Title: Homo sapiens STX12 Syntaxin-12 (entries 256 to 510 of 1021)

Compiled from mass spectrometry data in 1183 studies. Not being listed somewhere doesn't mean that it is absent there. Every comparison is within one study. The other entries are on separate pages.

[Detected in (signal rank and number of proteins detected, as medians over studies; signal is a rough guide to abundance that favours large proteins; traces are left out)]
• metastatic tumor; #1100 of 2100 (1 study)
• myoblasts; #1400 of 3400 (1 study)
• HPNE cells; #1700 of 4900 (1 study)
• VL-17A cells; #1900 of 6100 (1 study)
• foreskin fibroblasts; #1300 of 3000 (3 studies, 1300 to 1500)
• MDA-MB-436 cells; #970 of 1600 (1 study)
• HSMM-C3 cells; #1500 of 4100 (1 study)
• ovarian tumor; #2100 of 7300 (3 studies, 1900 to 2200)
• SK-HEP-1 cells; #1400 of 3600 (1 study)
• HUVEC-CS cells; #1800 of 5900 (1 study)
• SW1463 cells; #2200 of 8600 (1 study)
• pancreatic tumor; #1700 of 5100 (4 studies, 1400 to 2100)
• iPSC-derived retinal pigment epithelium; #2100 of 7600 (1 study)
• mural thrombus; #1000 of 1700 (1 study)
• NCI-H660 cells; #2300 of 9500 (1 study)
• epithelium overlying fibroblastic foci; #1200 of 2500 (1 study)
• TT cells; #2200 of 8100 (1 study)
• blood platelets; #1200 of 2600 (2 studies, 1100 to 1300)
• HEK293 cells; #1900 of 6000 (45 studies, middle half 1400 to 2500)
• glioma stem cells; #2000 of 7000 (3 studies, 1100 to 2200)
• PC-3 cells; #2000 of 6600 (8 studies, middle half 1600 to 2300)
• glomerulus; #1000 of 1900 (3 studies, 980 to 2700)
• monocyte-derived dendritic cells; #1100 of 2100 (1 study)
• 22Rv1 cells; #1800 of 5200 (7 studies, 530 to 2900)
• fibroblastic foci; #1300 of 2700 (1 study)
• JSQ-3 cells; #1400 of 3300 (1 study)
• ES-2 cells; #1700 of 4800 (1 study)
• prostate tumor orthograft (Homo sapiens with Mus musculus); #1400 of 3000 (1 study)
• A1847 cells; #1600 of 4400 (1 study)
• Huh7 cells; #2100 of 7000 (12 studies, middle half 1800 to 2300)
• pancreas; #1800 of 5400 (4 studies, 1100 to 2600)
• 451Lu cells; #1600 of 4000 (1 study)
• prefrontal cortex; #1000 of 1600 (3 studies, 1000 to 1300)
• anus; #1300 of 2600 (1 study)
• colorectal tumor; #1800 of 5100 (4 studies, 1600 to 2400)
• neural progenitor cells; #2000 of 6500 (4 studies, 1400 to 3500)
• Huh7 cells (Homo sapiens with SARS coronavirus); #2000 of 6500 (1 study)
• DKFZ-BT66 cells; #1900 of 5700 (1 study)
• myoblasts (Homo sapiens with Zika virus); #1400 of 3300 (1 study)
• visceral adipose tissue; #1200 of 2300 (3 studies, 860 to 1400)
• oral squamous cell carcinoma; #1700 of 4600 (1 study)
• endothelial cells; #1700 of 4300 (1 study)
• JHOC-5 cells; #2100 of 6900 (2 studies, 2000 to 2200)
• gastric cancer cell lines; #2200 of 7500 (1 study)
• esophageal epithelium; #1300 of 2500 (1 study)
• HFFF-TERT fibroblasts (Homo sapiens with human cytomegalovirus); #1900 of 5800 (1 study)
• 293T cells (Homo sapiens with Severe acute respiratory syndrome coronavirus 2); #2200 of 7600 (1 study)
• internal thoracic artery endothelial cells; #1400 of 3000 (1 study)
• T24 cells; #1900 of 5700 (3 studies, 1700 to 2300)
• HSC-6 cells; #1500 of 3200 (1 study)
• QBI-293 cells; #2200 of 7000 (1 study)
• kidney cortex; #1800 of 4600 (2 studies, 1400 to 2100)
• pancreatic tumor stroma; #1100 of 1900 (1 study)
• HFE145 cells; #1300 of 2400 (1 study)
• HT-29 cells; #2400 of 8300 (4 studies, 540 to 2500)
• hTERT RPE-1 cells; #2300 of 7800 (2 studies, 2100 to 2500)
• low-grade serous ovarian carcinoma cell lines; #1900 of 5500 (1 study)
• AsPC-1 cells; #1800 of 4600 (2 studies, 1600 to 1900)
• LNCaP AI cells; #2100 of 6700 (1 study)
• kidney; #1500 of 3200 (5 studies, 1200 to 2000)
• RH36 cells; #1700 of 4300 (1 study)
• MV4-11 cells; #2100 of 6300 (6 studies, 1300 to 3000)
• aortic smooth muscle cells; #1900 of 5300 (1 study)
• exocrine pancreas parenchyma; #1300 of 2500 (1 study)
• monocytes; #1400 of 3000 (3 studies, 1400 to 1600)
• heart; #1500 of 3100 (2 studies, 1200 to 1800)
• VCaP cells; #2100 of 6300 (2 studies, 1500 to 2700)
• middle temporal gyrus; #1500 of 3200 (1 study)
• HT-1080 cells; #2200 of 6600 (4 studies, 1700 to 3200)
• fibroblasts; #2000 of 5700 (6 studies, 1300 to 3600)
• adipocytes; #1600 of 3700 (2 studies, 1300 to 1900)
• intermediate monocytes; #1700 of 4100 (1 study)
• LX-2 cells; #2300 of 7300 (2 studies, 1600 to 2900)
• A431 cells; #2400 of 7900 (3 studies, 2000 to 2500)
• WM239A cells; #2300 of 7200 (1 study)
• keratinocytes; #1700 of 4000 (5 studies, 1400 to 2100)
• leukemic stem/progenitor cells; #2400 of 7800 (1 study)
• trigeminal ganglion; #1300 of 2300 (1 study)
• DAOY cells; #2100 of 5900 (2 studies, 1500 to 2700)
• RPTEC/TERT1 cells; #1700 of 4000 (1 study)
• semen; #1100 of 1800 (1 study)
• SQ20B cells; #1500 of 3200 (1 study)
• alveolar type 2 epithelial cells; #1400 of 2600 (1 study)
• RKO cells; #2200 of 6500 (6 studies, 1500 to 3200)
• CuFi-5 cells; #1600 of 3700 (1 study)
• MO3.13 cells; #1100 of 1700 (1 study)
• HCC1937 cells; #1700 of 4100 (1 study)
• uterine fluid; #1300 of 2400 (1 study)
• MelJuSo cells; #1900 of 5000 (2 studies, 1600 to 2200)
• AMO-1 cells; #2000 of 5300 (1 study)
• glioblastoma stem cells; #1500 of 2900 (2 studies, 920 to 2000)
• SU-DIPGXIII cells; #1400 of 2600 (1 study)
• UM-UC-3 cells; #1700 of 4100 (2 studies, 1500 to 1900)
• pancreatic tumor epithelium; #1500 of 3200 (1 study)
• T47D cells; #1900 of 4700 (4 studies, 1000 to 3400)
• H4 cells; #1900 of 5100 (1 study)
• articular chondrocytes; #2300 of 7200 (1 study)
• myospheres; #1400 of 2500 (1 study)
• ovarian carcinoma; #1800 of 4400 (1 study)
• epidermis of skin equivalent; #1700 of 3700 (1 study)
• LS180 cells; #2900 of 11000 (1 study)
• H1299 cells; #2300 of 7300 (3 studies, 1600 to 2400)
• epidermal keratinocytes; #1600 of 3400 (2 studies, 990 to 2200)
• H226 cells; #1500 of 3100 (1 study)
• NUGC cells; #1300 of 2200 (1 study)
• dermis; #1400 of 2500 (2 studies, 1000 to 1700)
• olfactory mucosa; #1600 of 3300 (1 study)
• MCF10A cells; #2200 of 6300 (7 studies, 1200 to 3900)
• Capan-2 cells; #1700 of 3700 (2 studies, 1600 to 1700)
• rectal cancer; #1800 of 4000 (1 study)
• patient-derived tumoroids; #2300 of 6600 (1 study)
• MDA-MB-231 cells; #1900 of 4700 (27 studies, middle half 1600 to 2600)
• DKFZ-BT40 cells; #2100 of 5600 (1 study)
• SCC61 cells; #1600 of 3300 (1 study)
• HPAF-II cells; #1600 of 3400 (2 studies, 1100 to 2200)
• NCI-H1975 cells; #2500 of 7900 (1 study)
• HGEK-16 gingival keratinocytes (Homo sapiens with Aggregatibacter aphrophilus); #1600 of 3300 (1 study)
• MDA-MB-415 cells; #1800 of 4000 (1 study)
• lentoid bodies; #2600 of 8700 (1 study)
• OE19 cells; #1600 of 3200 (1 study)
• 2-cell embryo; #2200 of 6100 (1 study)
• germinal vesicle oocytes; #2200 of 6000 (1 study)
• H1944 cells; #1500 of 2700 (1 study)
• temporal artery; #1800 of 4200 (1 study)
• OV81.2 cells; #2400 of 7200 (1 study)
• IMR-32 cells; #1600 of 3200 (1 study)
• NCI-H2030 cells; #2100 of 5600 (2 studies, 1900 to 2300)
• breast tumor; #1800 of 4100 (5 studies, 1600 to 2000)
• OPM-2 cells; #2600 of 8100 (1 study)
• dermal microvascular endothelial cells; #2300 of 6700 (2 studies, 1900 to 2800)
• anterior lens capsule; #2100 of 5500 (1 study)
• platelets; #1700 of 3500 (4 studies, 1100 to 2400)
• tonsil; #2000 of 5000 (1 study)
• seminal vesicle; #1200 of 1800 (1 study)
• Huh7 cells (Homo sapiens with Severe acute respiratory syndrome coronavirus 2); #2200 of 5900 (2 studies, 2100 to 2300)
• enteroids; #2300 of 6300 (1 study)
• liver; #2000 of 4800 (16 studies, middle half 1700 to 2500)
• A673 cells; #2200 of 5900 (2 studies, 2000 to 2400)
• SK-N-BE(2) cells; #2300 of 6600 (2 studies, 1300 to 3400)
• bone marrow plasma cells; #2000 of 4900 (2 studies, 1700 to 2400)
• D283 Med cells; #2800 of 9600 (1 study)
• SK-MEL-239 cells; #2000 of 4700 (1 study)
• sonicate fluid; #1500 of 2700 (1 study)
• OECM-1 cells; #2400 of 6700 (1 study)
• MEG-01 cells; #2500 of 7300 (2 studies, 1200 to 3800)
• HCT116 cells; #2200 of 5600 (30 studies, middle half 2000 to 2700)
• HGEK-16 gingival keratinocytes (Homo sapiens with Aggregatibacter aphrophilus with Aggregatibacter actinomycetemcomitans); #1700 of 3300 (1 study)
• SH-SY5Y cells; #2500 of 7500 (12 studies, middle half 2100 to 2800)
• ERα-CALUX cells; #2000 of 4700 (1 study)
• colon mucosa; #1900 of 4200 (3 studies, 1400 to 2200)
• femoral artery; #1800 of 3600 (1 study)
• sensorimotor cortex; #1700 of 3200 (1 study)
• Calu-3 cells (Homo sapiens with Severe acute respiratory syndrome coronavirus 2); #2500 of 7400 (3 studies, 1800 to 3100)
• MUTZ-3 cells; #1900 of 4200 (1 study)
• 1321N1 cells; #3000 of 11000 (1 study)
• CD4+ T cells; #2600 of 7700 (2 studies, 2400 to 2800)
• choroid plexus organoids; #2300 of 6300 (1 study)
• pancreatic stellate cells; #1900 of 4200 (1 study)
• DLD-1 cells; #2400 of 6600 (5 studies, 1600 to 2800)
• Huh-7 Lunet cells; #1500 of 2700 (1 study)
• pancreatic duct-like organoids; #2100 of 5200 (2 studies, 2000 to 2300)
• cortical plate; #1500 of 2600 (1 study)
• OKF6/TERT1 cells; #1900 of 4100 (1 study)
• neuroepithelial stem cells; #1700 of 3200 (1 study)
• RPE1 cells; #2100 of 5100 (2 studies, 1900 to 2300)
• differentiated neural progenitor cells; #2300 of 5900 (1 study)
• iPSC-derived myoblasts; #2300 of 5700 (1 study)
• RC-K8 cells; #2700 of 7800 (1 study)
• hepatocyte spheroids; #1700 of 3100 (2 studies)
• neural stem cells; #2800 of 8400 (2 studies, 2400 to 3100)
• meningioma; #1400 of 2100 (1 study)
• Caco-2 cells; #2200 of 5200 (5 studies, 1400 to 2900)
• dental pulp stem cells; #2000 of 4400 (1 study)
• right atrium; #2200 of 5200 (2 studies)
• A375 cells; #2400 of 6000 (12 studies, middle half 2300 to 2800)
• ARPE-19 cells; #2500 of 6600 (2 studies, 1700 to 3200)
• jejunal mucosa; #2400 of 6400 (1 study)
• HGEK-16 gingival keratinocytes (Homo sapiens with Aggregatibacter actinomycetemcomitans); #1800 of 3300 (1 study)
• Panc-1 cells; #2500 of 6600 (5 studies, 1900 to 3200)
• MCF-7 cells; #2200 of 5200 (24 studies, middle half 1800 to 2900)
• urinary bladder; #2100 of 4600 (1 study)
• THP-1 cells; #2100 of 4800 (16 studies, middle half 1800 to 2900)
• cardiac microtissue; #1800 of 3300 (1 study)
• tumor pericytes; #2300 of 5600 (1 study)
• HAP1 cells; #2600 of 7100 (10 studies, middle half 2200 to 2700)
• Hs 766T cells; #1600 of 2700 (1 study)
• trophoblast stem cells; #2200 of 5200 (2 studies, 1700 to 2700)
• prostate cancer cells; #2800 of 8400 (2 studies, 2300 to 3300)
• OVCAR-3 cells; #2900 of 8700 (2 studies, 2500 to 3300)
• HGEK-16 gingival keratinocytes; #1700 of 3100 (1 study)
• urothelial tumor cells; #1900 of 3700 (1 study)
• chronic lymphocytic leukemia cells; #2000 of 4000 (2 studies, 1700 to 2300)
• T-ALL cells; #1400 of 2100 (1 study)
• pancreatic β-like cell spheroids; #1500 of 2400 (1 study)
• OMM2.5 cells; #1800 of 3400 (1 study)
• ABC-1 cells; #1800 of 3300 (1 study)
• pleura; #2300 of 5500 (1 study)
• gingival crevicular fluid (Homo sapiens with microbial community); #1600 of 2500 (1 study)
• H460 cells; #2200 of 4800 (2 studies, 1300 to 3000)
• primary hepatocytes; #2300 of 5400 (2 studies)
• tumor; #2500 of 6200 (1 study)
• right ventricle myocardium; #1600 of 2600 (1 study)
• thoracic aorta; #2600 of 6800 (1 study)
• OMM2.3 cells; #1800 of 3300 (1 study)
• kidney tubulointerstitium; #2600 of 6800 (1 study)
• amnion; #1400 of 2100 (1 study)
• colon organoids; #2300 of 5400 (2 studies, 2100 to 2500)
• KM12 cells; #2600 of 6700 (1 study)
• NCI-H1568 cells; #2700 of 7200 (1 study)
• OCI-Ly1 cells; #2800 of 7900 (1 study)
• SK-MEL-147 cells; #2800 of 8000 (1 study)
• SupT1 cells; #1500 of 2300 (1 study)
• IGROV1 cells; #2300 of 5200 (1 study)
• blood; #1900 of 3400 (1 study)
• SCaBER cells; #2400 of 5400 (1 study)
• Huh7 cells (Homo sapiens with MERS coronavirus); #2700 of 6900 (1 study)
• cardiac organoids; #2300 of 5200 (2 studies, 1700 to 3000)
• MAST109 cells; #3000 of 8700 (1 study)
• SGBS preadipocytes; #1600 of 2600 (1 study)
• stem cell-derived cardiomyocyte aggregates; #2000 of 4000 (1 study)
• GAMG cells; #2700 of 7000 (2 studies)
• MCF7 and T47D cells; #2800 of 7400 (1 study)
• SK-OV-3 cells; #2300 of 4800 (3 studies, 2000 to 2700)
• HFFF2 cells; #2700 of 6700 (1 study)
• Jurkat cells; #2700 of 6700 (12 studies, middle half 2200 to 3700)
• K562 cells; #2700 of 6500 (18 studies, middle half 1900 to 3100)
• kidney organoids; #2000 of 3800 (2 studies, 1800 to 2300)
• cancer cell lines; #2700 of 6600 (1 study)
• skin; #2000 of 3600 (8 studies, middle half 1600 to 2400)
• KCNR cells; #3100 of 8700 (1 study)
• 92-1 cells; #1800 of 2900 (1 study)
• U251 cells; #2500 of 5400 (3 studies, 2200 to 4200)
• pancreatic cancer cells; #2600 of 6300 (3 studies, 1800 to 2800)
• LS1034 cells; #3000 of 7900 (1 study)
• colorectal adenoma; #2400 of 5200 (2 studies, 2200 to 2700)
• fibroblasts (Homo sapiens with human cytomegalovirus); #2700 of 6600 (1 study)
• U2OS cells; #2700 of 6400 (15 studies, middle half 2400 to 3400)
• OCI-AML3 cells; #2400 of 5200 (2 studies, 1500 to 3300)
• HK-2 cells; #2300 of 4600 (2 studies, 1600 to 2900)
• UPMM3 cells; #1900 of 3200 (1 study)
• MOLM-13 cells; #2900 of 7600 (2 studies)
• NCI-H1650 cells; #1900 of 3300 (1 study)
• osteosarcoma cells; #2800 of 7100 (1 study)
• BEAS-2B cells; #2400 of 5100 (2 studies, 1400 to 3500)
• lung adenocarcinoma cells; #2800 of 7100 (2 studies, 2600 to 3100)
• U937 cells; #2500 of 5400 (6 studies, 1600 to 3700)
• LS174T cells; #2600 of 6000 (1 study)
• AGS cells; #2500 of 5300 (3 studies, 2100 to 3100)
• Mast97 cells; #3200 of 8700 (1 study)
• HFF-1 cells (Homo sapiens with Monkeypox virus); #1900 of 3000 (1 study)
• left atrium; #2500 of 5300 (1 study)
• BT-20 cells; #2600 of 6000 (2 studies, 2200 to 3100)
• Caco-2 cells (Homo sapiens with Severe acute respiratory syndrome coronavirus 2); #2500 of 5200 (3 studies, 1800 to 2900)
• UPMM2 cells; #1900 of 3000 (1 study)
• HBLAK cells; #1700 of 2400 (1 study)